**FOS like 2, AP-1 transcription factor subunit (FOSL2) in Sus scrofa**

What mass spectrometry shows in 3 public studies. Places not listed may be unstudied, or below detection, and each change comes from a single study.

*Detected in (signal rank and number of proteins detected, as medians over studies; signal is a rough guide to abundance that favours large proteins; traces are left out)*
- endometrium  rank 1600 of 5100 (1 study)
- longissimus dorsi muscle  rank 3000 of 5100 (1 study)
- pancreatic ductal organoids  rank 5200 of 8300 (1 study)